Calcium-regulated heat-stable protein 1 (CARHSP1), Macaca mulatta

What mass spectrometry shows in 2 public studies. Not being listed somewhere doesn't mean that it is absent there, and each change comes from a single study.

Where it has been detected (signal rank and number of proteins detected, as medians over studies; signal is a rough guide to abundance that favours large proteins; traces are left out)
- thymus | no. 630 of 6800 (1 study)
- adrenal gland | no. 730 of 7100 (1 study)
- liver | no. 630 of 4900 (1 study)
- spleen | no. 780 of 6400 (1 study)
- ovary | no. 670 of 4400 (1 study)
- stomach | no. 920 of 6600 (1 study)
- femoral vein | no. 660 of 3300 (1 study)
- lung | no. 920 of 6200 (1 study)
- pituitary gland | no. 1000 of 7200 (1 study)
- skin of back | no. 860 of 5300 (1 study)
- kidney | no. 970 of 5900 (1 study)
- femoral artery | no. 760 of 3500 (1 study)
- aortic arch | no. 900 of 4800 (1 study)
- hypothalamus | no. 1100 of 6100 (1 study)
- uterus | no. 1100 of 4800 (1 study)
- pancreas | no. 1100 of 5300 (1 study)
- ileocecum | no. 1100 of 5300 (1 study)
- thyroid gland | no. 1100 of 5000 (1 study)
- facial skin | no. 970 of 3400 (1 study)
- cecum | no. 1300 of 6500 (1 study)
- carotid artery | no. 1100 of 4500 (1 study)
- duodenum | no. 1400 of 5900 (1 study)
- hippocampus | no. 1400 of 5800 (1 study)
- fallopian tube | no. 1500 of 6400 (1 study)
- heart | no. 1100 of 3300 (1 study)
- superior temporal gyrus | no. 1900 of 6000 (1 study)
- supramarginal gyrus | no. 2800 of 6200 (1 study)
- frontal pole | no. 3300 of 6000 (1 study)

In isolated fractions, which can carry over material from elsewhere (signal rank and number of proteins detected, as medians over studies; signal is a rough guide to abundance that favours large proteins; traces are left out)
- prefrontal cortex, heat-stable fraction | no. 280 of 1200 (1 study)